Arabidopsis thaliana IVD Isovaleryl-CoA dehydrogenase, mitochondrial

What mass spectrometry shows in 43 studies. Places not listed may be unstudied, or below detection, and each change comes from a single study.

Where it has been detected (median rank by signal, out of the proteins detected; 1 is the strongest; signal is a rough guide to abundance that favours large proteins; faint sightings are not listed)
embryo	no. 150 of 1900 (1 study)
cell suspension culture	no. 790 of 4800 (1 study)
cultured cells	no. 980 of 5100 (2 studies, 960 to 990)
seed	no. 1300 of 7800 (1 study)
leaf epidermis	no. 1200 of 3700 (1 study)
dry seed	no. 1100 of 2800 (1 study)
seedling	no. 1500 of 4500 (16 studies, middle half 1300 to 2000)
seedling (Arabidopsis thaliana with Actinacidiphila cocklensis)	no. 1100 of 2400 (1 study)
seedling (Arabidopsis thaliana with Actinacidiphila bryophytorum)	no. 1100 of 2400 (1 study)
whole plant	no. 1600 of 4600 (5 studies, 560 to 2100)
shoot	no. 1600 of 4400 (3 studies, 1200 to 2800)
leaf epidermis (Arabidopsis thaliana with Fusarium graminearum)	no. 1500 of 3600 (1 study)
leaf	no. 1600 of 3200 (4 studies, 520 to 2800)
root	no. 2100 of 4800 (7 studies, 260 to 4500)

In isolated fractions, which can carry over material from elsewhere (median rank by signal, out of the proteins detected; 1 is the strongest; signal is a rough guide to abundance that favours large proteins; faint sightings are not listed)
cell suspension culture, soluble fraction	no. 900 of 6000 (1 study)
hypocotyl, cytosol	no. 730 of 2900 (1 study)

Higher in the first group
pNHP2 line vs wild type, in leaves of 28-day-old Arabidopsis thaliana plants: 1.6× (n=3)
Cvi-0 vs Col-0, imbibed seeds, monosomal fraction, in seeds of Arabidopsis thaliana accession Cvi-0 vs seeds of Arabidopsis thaliana accession Col-0: 2.1× (n=3)
Cvi-0 vs Col-0, imbibed seeds, polysomal fraction, in seeds of Arabidopsis thaliana accession Cvi-0 vs seeds of Arabidopsis thaliana accession Col-0: 2.4× (n=3)
clpc1 mutant vs wild type, in seedlings of Arabidopsis thaliana Col-0: 2.6× (n=3)
gun1-101 clpc1 double mutant (20 days) vs wild type (11 days), in seedlings of Arabidopsis thaliana Col-0: 1.6× (n=3)
var1-1 mutant vs wild type, under cold stress at 12 °C, in whole Arabidopsis thaliana plants: 1.9× (n=3)
carbon starvation vs control with carbon, in Arabidopsis thaliana Col-0 plants: 11× (n=4)
carbon starvation vs control with carbon, in atg5 knockout, in Arabidopsis thaliana plants: 12× (n=4)
carbon starvation vs control with carbon, in atg7 knockout, in Arabidopsis thaliana plants: 12× (n=4)
carbon starvation vs control with carbon, in atg8 nine-gene mutant, in Arabidopsis thaliana plants: 12× (n=4)

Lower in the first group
G. diazotrophicus PAL5 volatiles (21 days) vs no volatiles, in roots of Arabidopsis thaliana seedlings: 1.8× (n=3)
96 h white light vs 0 h (etiolated), in whole seedlings of Arabidopsis thaliana Col-0 grown 3 days in the dark: 1.6× (n=3)

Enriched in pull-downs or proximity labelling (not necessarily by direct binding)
MTF BirA mitochondrial pull-down vs wild-type control pull-down, in streptavidin pull-downs of mitochondria from Arabidopsis thaliana root cell cultures: 2.4× (n=3)
mRACE pull-down of MTF-labelled mitochondria vs wild-type negative control, root cultures, in mRACE affinity purifications from Arabidopsis thaliana root cultures: 2.7× (n=3)
mRACE pull-down of MTF-labelled mitochondria vs wild-type negative control, seedlings, in mRACE affinity purifications from seedlings of Arabidopsis thaliana: 7.4× (n=4)